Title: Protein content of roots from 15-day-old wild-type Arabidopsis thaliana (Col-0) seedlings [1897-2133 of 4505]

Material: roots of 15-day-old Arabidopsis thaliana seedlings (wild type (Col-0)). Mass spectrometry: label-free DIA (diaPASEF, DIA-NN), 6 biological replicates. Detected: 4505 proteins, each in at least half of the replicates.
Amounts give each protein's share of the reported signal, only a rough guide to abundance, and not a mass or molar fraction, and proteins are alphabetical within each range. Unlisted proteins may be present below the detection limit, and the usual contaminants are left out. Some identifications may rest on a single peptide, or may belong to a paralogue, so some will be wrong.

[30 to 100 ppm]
  ABCC14 – ABC transporter C family member 14 [Q9LZJ5]
  ACA10 – Calcium-transporting ATPase 10, plasma membrane-type [Q9SZR1]
  ACA11 – Putative calcium-transporting ATPase 11, plasma membrane-type [Q9M2L4]
  ADK – Adenylate kinase 1, chloroplastic [Q9ZUU1]
  AKHSDH1 – Bifunctional aspartokinase/homoserine dehydrogenase 1, chloroplastic [Q9SA18]
  AL4 – PHD finger protein ALFIN-LIKE 4 [O81488]
  ALS – Acetolactate synthase, chloroplastic [P17597]
  ALY3 – THO complex subunit 4C [Q94EH8]
  AOC2 – Allene oxide cyclase 2, chloroplastic [Q9LS02]
  AP1M2 – AP-1 complex subunit mu-2 [O22715]
  AP2M – AP-2 complex subunit mu [O23140]
  AP4M – AP-4 complex subunit mu [Q9SB50]
  APF2 – Aspartyl protease family protein 2 [Q9LNJ3]
  APUM3 – Pumilio homolog 3 [Q9ZW02]
  ARL8B – ADP-ribosylation factor-like protein 8b [Q93Y31]
  ASMT – Acetylserotonin O-methyltransferase [Q9T003]
  At1g05350 – Ubiquitin-like modifier-activating enzyme 5 [O23034]
  At1g06760 – Histone H1.1 [P26568]
  At1g55890 – Small ribosomal subunit protein mS78 (rPPR3a) [Q9LG23]
  At1g56190 – Phosphoglycerate kinase 2, chloroplastic [P50318]
  At1g65010 – Putative WEB family protein At1g65010, chloroplastic [F4I8B9]
  At2g43610 – Endochitinase At2g43610 [O22842]
  At2g45640 – Histone deacetylase complex subunit SAP18 [O64644]
  At3g02650 – Small ribosomal subunit protein mS80 (rPPR6) [P0C896]
  At3g02770 – Putative 4-hydroxy-4-methyl-2-oxoglutarate aldolase 1 [Q9M8R9]
  At3g06530 – Uncharacterized protein At3g06530 [Q9C8Z4]
  At3g25290 – Cytochrome b561 and DOMON domain-containing protein At3g25290 [Q9LSE7]
  At3g45310 – Thiol protease aleurain-like [Q8RWQ9]
  At3g53970 – Probable proteasome inhibitor [Q9M330]
  At4g06744 – Uncharacterized protein At4g06744 [Q8W3M4]
  At4g13360 – 3-hydroxyisobutyryl-CoA hydrolase-like protein 3, mitochondrial [Q9T0K7]
  At4g14360 – Probable methyltransferase PMT3 [Q93YV7]
  At4g17270 – Putative MO25-like protein At4g17270 [Q9M0M4]
  At4g18030 – Probable methyltransferase PMT14 [Q94EJ6]
  At4g18930 – Cyclic phosphodiesterase [O04147]
  At4g31490 – Coatomer subunit beta-2 [Q9SV20]
  At4g32130 – ER membrane protein complex subunit 7 homolog [Q8VY97]
  At5g02240 – Uncharacterized protein At5g02240 [Q94EG6]
  At5g27450 – Mevalonate kinase [P46086]
  At5g45160 – Protein ROOT HAIR DEFECTIVE 3 homolog 2 [Q9FKE9]
  At5g45510 – Probable disease resistance protein At5g45510 [Q8VZC7]
  At5g53140 – Probable protein phosphatase 2C 76 [Q94AT1]
  At5g58410 – E3 ubiquitin-protein ligase listerin [Q9FGI1]
  At5g66470 – GTPase ERA-like, chloroplastic [Q8VZ74]
  ATG3 – Autophagy-related protein 3 [Q0WWQ1]
  AXR4 – Protein AUXIN RESPONSE 4 [Q9FZ33]
  B''BETA/B''GAMMA – Serine/threonine protein phosphatase 2A regulatory subunit B''beta [Q5QIT3]
  BCAT5 – Branched-chain-amino-acid aminotransferase 5, chloroplastic [Q9FYA6]
  BIG2 – Brefeldin A-inhibited guanine nucleotide-exchange protein 2 [Q9LZX8]
  BIO2 – Biotin synthase, mitochondrial [P54967]
  BRO1 – Vacuolar-sorting protein BRO1 [F4HXZ1]
  CALS12 – Callose synthase 12 [Q9ZT82]
  CAND1 – Cullin-associated NEDD8-dissociated protein 1 [Q8L5Y6]
  CBSX1 – CBS domain-containing protein CBSX1, chloroplastic [O23193]
  CDI – Protein CDI [Q9XIP8]
  CEQORH – Chloroplast envelope quinone oxidoreductase homolog [Q9SV68]
  ChiC – Class V chitinase [O81862]
  CID6 – Polyadenylate-binding protein-interacting protein 6 [Q6NQH9]
  CJD1 – Protein CHLOROPLAST J-LIKE DOMAIN 1, chloroplastic [Q93WG3]
  COG6 – Conserved oligomeric Golgi complex subunit 6 [Q6NMI3]
  COQ3 – Ubiquinone biosynthesis O-methyltransferase, mitochondrial [O49354]
  COX6A – Cytochrome c oxidase subunit 6a, mitochondrial [Q9T070]
  CPK13 – Calcium-dependent protein kinase 13 [Q8W4I7]
  CPK21 – Calcium-dependent protein kinase 21 [Q9ZSA2]
  CPK29 – Calcium-dependent protein kinase 29 [Q8RWL2]
  CPN10-2 – 10 kDa chaperonin 2, chloroplastic [O80504]
  CRCK1 – Calmodulin-binding receptor-like cytoplasmic kinase 1 [Q9FIL7]
  CRT3 – Calreticulin-3 [O04153]
  CRWN3 – Protein CROWDED NUCLEI 3 [Q9CA42]
  CSN1 – COP9 signalosome complex subunit 1 [P45432]
  CSN3 – COP9 signalosome complex subunit 3 [Q8W575]
  CuAOgamma1 – Amine oxidase [copper-containing] gamma 1 [Q8H1H9]
  CuAOzeta – Amine oxidase [copper-containing] zeta, peroxisomal [Q8L866]
  CUL1 – Cullin-1 [Q94AH6]
  CXE12 – Probable carboxylesterase 12 [Q9SMN0]
  CYP71A16 – Cytochrome P450 71A16 [Q9FH66]
  CYP83A1 – Cytochrome P450 83A1 [P48421]
  CYSD1 – Bifunctional L-3-cyanoalanine synthase/cysteine synthase D1 [Q9S6Z7]
  DCD – Bifunctional D-cysteine desulfhydrase/1-aminocyclopropane-1-carboxylate deaminase, mitochondrial [F4HYF3]
  DDB1A – DNA damage-binding protein 1a [Q9M0V3]
  DEGP7 – Protease Do-like 7 [Q8RY22]
  DIT2-1 – Dicarboxylate transporter 2.1, chloroplastic [Q9FMF7]
  DRG1 – Developmentally-regulated G-protein 1 [Q9LQK0]
  DTX27 – Protein DETOXIFICATION 27 [Q9FKQ1]
  EXPA11 – Expansin-A11 [Q9LNU3]
  FAX2 – Protein FATTY ACID EXPORT 2, chloroplastic [Q94A32]
  FHY – Bifunctional riboflavin kinase/FMN phosphatase [Q84MD8]
  FIP1 – GEM-like protein 1 [Q9SE96]
  FOLD4 – Bifunctional protein FolD 4, chloroplastic [O65271]
  FPS2 – Farnesyl pyrophosphate synthase 2 [Q43315]
  GAMMACA1 – Gamma carbonic anhydrase 1, mitochondrial [Q9FWR5]
  GFA2 – Chaperone protein dnaJ GFA2, mitochondrial [Q8GWW8]
  GGH1 – Gamma-glutamyl hydrolase 1 [Q9SYL6]
  GGH2 – Gamma-glutamyl hydrolase 2 [O65355]
  GID8 – Protein GID8 homolog [Q84WK5]
  GNAT8 – GCN5-related N-acetyltransferase 8 [Q9ZV06]
  GPA1 – Guanine nucleotide-binding protein alpha-1 subunit [P18064]
  GPP2 – (DL)-glycerol-3-phosphatase 2 [Q8VZP1]
  GSTL3 – Glutathione S-transferase L3 [Q9LZ06]
  HAG2 – Histone acetyltransferase type B catalytic subunit [Q9FJT8]
  HEMC – Porphobilinogen deaminase, chloroplastic [Q43316]
  HERK1 – Receptor-like protein kinase HERK 1 [Q9LX66]
  HHT1 – Omega-hydroxypalmitate O-feruloyl transferase [Q94CD1]
  HIR1 – Hypersensitive-induced response protein 1 [Q9FM19]
  HIR4 – Hypersensitive-induced response protein 4 [Q9FHM7]
  HO1 – Heme oxygenase 1, chloroplastic [O48782]
  HSP90-1 – Heat shock protein 90-1 [P27323]
  HST – Shikimate O-hydroxycinnamoyltransferase [Q9FI78]
  ILL4 – IAA-amino acid hydrolase ILR1-like 4 [O04373]
  IPMS1 – 2-isopropylmalate synthase 1, chloroplastic [Q9LPR4]
  IPS1 – Inositol-3-phosphate synthase isozyme 1 [P42801]
  KING1 – SNF1-related protein kinase regulatory subunit gamma-1 [Q8LBB2]
  KOR – Endoglucanase 25 [Q38890]
  LACS9 – Long chain acyl-CoA synthetase 9, chloroplastic [Q9CAP8]
  LON1 – Lon protease homolog 1, mitochondrial [P93655]
  LPAT2 – 1-acyl-sn-glycerol-3-phosphate acyltransferase 2 [Q8LG50]
  LTPG22 – Non-specific lipid transfer protein GPI-anchored 22 [Q9M2G1]
  LYM2 – LysM domain-containing GPI-anchored protein 2 [O23006]
  LYSA1 – Diaminopimelate decarboxylase 1, chloroplastic [Q949X7]
  MES3 – Methylesterase 3 [O80477]
  MKK2 – Mitogen-activated protein kinase kinase 2 [Q9S7U9]
  MOS1 – Protein MODIFIER OF SNC1 1 [Q9SB63]
  MPK4 – Mitogen-activated protein kinase 4 [Q39024]
  MSI4 – WD-40 repeat-containing protein MSI4 [O22607]
  MSR1 – Protein MANNAN SYNTHESIS-RELATED 1 [Q9LU40]
  MTK – Methylthioribose kinase [Q9C6D2]
  MTX1 – Mitochondrial outer membrane import complex protein METAXIN [O64471]
  NAGK – Acetylglutamate kinase, chloroplastic [Q9SCL7]
  NDPK2 – Nucleoside diphosphate kinase II, chloroplastic [O64903]
  NFD3 – Small ribosomal subunit protein uS11m [Q8VZT8]
  NIA1 – Nitrate reductase [NADH] 1 [P11832]
  NPC4 – Non-specific phospholipase C4 [Q9SRQ7]
  NRPB3 – DNA-directed RNA polymerases II, IV and V subunit 3 [Q39211]
  NTF2B – Nuclear transport factor 2B [Q9C7F5]
  NUP50A – Nuclear pore complex protein NUP50A [Q9C829]
  ORP3B – Oxysterol-binding protein-related protein 3B [Q9SR33]
  OTU5 – OVARIAN TUMOR DOMAIN-containing deubiquitinating enzyme 5 [Q9LYC7]
  PAE11 – Pectin acetylesterase 11 [Q9FH82]
  PAP10 – Purple acid phosphatase 10 [Q9SIV9]
  PAP2 – Probable inactive purple acid phosphatase 2 [Q9LMG7]
  PCS1 – Glutathione gamma-glutamylcysteinyltransferase 1 [Q9S7Z3]
  PDC2 – Pyruvate decarboxylase 2 [Q9FFT4]
  PDH-E1 BETA – Pyruvate dehydrogenase E1 component subunit beta-2, chloroplastic [Q9C6Z3]
  PDIL2-2 – Protein disulfide-isomerase like 2-2 [Q9MAU6]
  PDIL5-2 – Protein disulfide-isomerase 5-2 [Q94F09]
  PDS5C – Sister chromatid cohesion protein PDS5 homolog C [Q8GUP3]
  PER37 – Peroxidase 37 [Q9LDN9]
  PER38 – Peroxidase 38 [Q9LDA4]
  PEX11C – Peroxisomal membrane protein 11C [Q9LQ73]
  PFD2 – Prefoldin subunit 2 [Q9LJ98]
  PGDH2 – D-3-phosphoglycerate dehydrogenase 2, chloroplastic [O04130]
  PH1 – Pleckstrin homology domain-containing protein 1 [Q9ST43]
  PHYB – Phytochrome B [P14713]
  PILS5 – Protein PIN-LIKES 5 [Q9SHL8]
  PIRL9 – Plant intracellular Ras-group-related LRR protein 9 [Q8VYG9]
  PLDGAMMA1 – Phospholipase D gamma 1 [Q9T053]
  PMDH2 – Malate dehydrogenase 2, peroxisomal [Q9ZP05]
  PME32 – Probable pectinesterase/pectinesterase inhibitor 32 [Q9LXK7]
  PNSB1 – Photosynthetic NDH subunit of subcomplex B 1, chloroplastic [Q9S9N6]
  PP2A1 – Serine/threonine-protein phosphatase PP2A-1 catalytic subunit [Q07099]
  PP2AB1 – Serine/threonine protein phosphatase 2A 55 kDa regulatory subunit B alpha isoform [Q38821]
  PP2C79 – Probable protein phosphatase 2C 79 [Q9FKX4]
  PPC4-2 – Probable protein phosphatase 2C 21 [O81716]
  PPDK – Pyruvate, phosphate dikinase 1, chloroplastic [O23404]
  PREP1 – Presequence protease 1, chloroplastic/mitochondrial [Q9LJL3]
  PRMT11 – Protein arginine N-methyltransferase 1.1 [Q9SU94]
  PRMT14 – Probable histone-arginine methyltransferase 1.4 [A3KPF2]
  PRS5 – Ribose-phosphate pyrophosphokinase 5, chloroplastic [O64888]
  PTAC12 – Protein PLASTID TRANSCRIPTIONALLY ACTIVE 12, chloroplastic [F4IHY7]
  PTEN2A – Phosphatidylinositol 3,4,5-trisphosphate 3-phosphatase and protein-tyrosine-phosphatase PTEN2A [Q9LT75]
  PYR1 – Abscisic acid receptor PYR1 [O49686]
  PYRB – Aspartate carbamoyltransferase, chloroplastic [P49077]
  RABA1C – Ras-related protein RABA1c [Q9FK68]
  RAD23C – Ubiquitin receptor RAD23c [Q84L31]
  RAD52-2 – DNA repair RAD52-like protein 2, chloroplastic [Q9FIJ4]
  RBCS-1A – Ribulose bisphosphate carboxylase small subunit 1A, chloroplastic [P10795]
  RBP47C' – Polyadenylate-binding protein RBP47C' [Q9SX80]
  RER3 – Protein RETICULATA-RELATED 3, chloroplastic [Q9C9Z2]
  RPL19C – Large ribosomal subunit protein eL19y [P49693]
  RPN3B – 26S proteasome non-ATPase regulatory subunit 3 homolog B [Q9LQR8]
  RPS13 – Small ribosomal subunit protein uS13m [Q9CA19]
  RPS26B – Small ribosomal subunit protein eS26z [Q8LPJ7]
  RRP6L2 – Protein RRP6-like 2 [A9LLI7]
  SAT5 – Serine acetyltransferase 5 [Q42538]
  SBT1.6 – Subtilisin-like protease SBT1.6 [O49607]
  SC35 – Serine/arginine-rich splicing factor SC35 [Q9FMG4]
  SCL30 – Serine/arginine-rich SC35-like splicing factor SCL30 [Q8L3X8]
  SDC – Serine decarboxylase [Q9MA74]
  SDH7A – Succinate dehydrogenase subunit 7A, mitochondrial [Q9C5E8]
  SEC15B – Exocyst complex component SEC15B [F4JHH5]
  SEC221 – 25.3 kDa vesicle transport protein SEC22-1 [Q94AU2]
  SEC3B – Exocyst complex component SEC3B [Q9SX86]
  SEOB – Protein SIEVE ELEMENT OCCLUSION B [Q9SS87]
  SH3P1 – SH3 domain-containing protein 1 [Q9C865]
  SKD1 – Protein SUPPRESSOR OF K(+) TRANSPORT GROWTH DEFECT 1 [Q9ZNT0]
  SOT17 – Cytosolic sulfotransferase 17 [Q9FZ80]
  SOT8 – Cytosolic sulfotransferase 8 [Q9FX56]
  SQD1 – UDP-sulfoquinovose synthase, chloroplastic [O48917]
  SQS1 – Squalene synthase 1 [P53799]
  SRP-54C – Signal recognition particle subunit SRP54 3 [P49967]
  SRP14 – Signal recognition particle 14 kDa protein [O04421]
  STR18 – Thiosulfate sulfurtransferase 18 [Q9FKW8]
  SUS6 – Sucrose synthase 6 [Q9FX32]
  TAAC – Thylakoid ADP,ATP carrier protein, chloroplastic [Q9M024]
  TFCA – Tubulin-folding cofactor A [O04350]
  THY-1 – Bifunctional dihydrofolate reductase-thymidylate synthase 1 [Q05762]
  TMK4 – Receptor-like kinase TMK4 [Q9LK43]
  TOL3 – TOM1-like protein 3 [Q9LPL6]
  TOM2AH1 – Tetraspanin-20 [Q9SVU4]
  TPR3 – Topless-related protein 3 [Q84JM4]
  TPS22 – Terpenoid synthase 22 [Q9LQ27]
  TPS7 – Probable alpha,alpha-trehalose-phosphate synthase [UDP-forming] 7 [Q9LMI0]
  TRXM2 – Thioredoxin M2, chloroplastic [Q9SEU8]
  TUBB1 – Tubulin beta-1 chain [P12411]
  U2AF65A – Splicing factor U2af large subunit A [O23212]
  U2B'' – U2 small nuclear ribonucleoprotein B'' [O22922]
  UBA2 – Ubiquitin-activating enzyme E1 2 [P92974]
  UBL5 – Ubiquitin-like protein 5 [Q9FGZ9]
  UBP12 – Ubiquitin C-terminal hydrolase 12 [Q9FPT1]
  UBP1C – Oligouridylate-binding protein 1C [Q9LJH8]
  UBP24 – Ubiquitin carboxyl-terminal hydrolase 24 [Q9FPS3]
  UCH2 – Ubiquitin carboxyl-terminal hydrolase 2 [O04482]
  UCH3 – Ubiquitin carboxyl-terminal hydrolase 3 [Q8GWE1]
  UGE4 – UDP-glucose 4-epimerase 4 [Q9C7W7]
  UGT72E1 – UDP-glycosyltransferase 72E1 [Q94A84]
  UGT73B5 – UDP-glycosyltransferase 73B5 [Q9ZQG4]
  UGT84A4 – UDP-glycosyltransferase 84A4 [O23402]
  UGT88A1 – UDP-glycosyltransferase 88A1 [Q9LK73]
  UKL1 – Uridine/cytidine kinase UKL1, chloroplastic [Q9FKS0]
  UKL2 – Uridine/cytidine kinase UKL1, chloroplastic [Q9LK34]
  UVR8 – Ultraviolet-B receptor UVR8 [Q9FN03]
  VDAC4 – Mitochondrial outer membrane protein porin 4 [Q9FKM2]
  VHA-a2 – V-type proton ATPase subunit a2 [Q9SJT7]
  VHA-E3 – V-type proton ATPase subunit E3 [P0CAN7]
  VIK – Serine/threonine-protein kinase VIK [Q9XI87]
  VPS29 – Vacuolar protein sorting-associated protein 29 [Q9STT2]
  XK2 – Xylulose kinase 2 [Q949W8]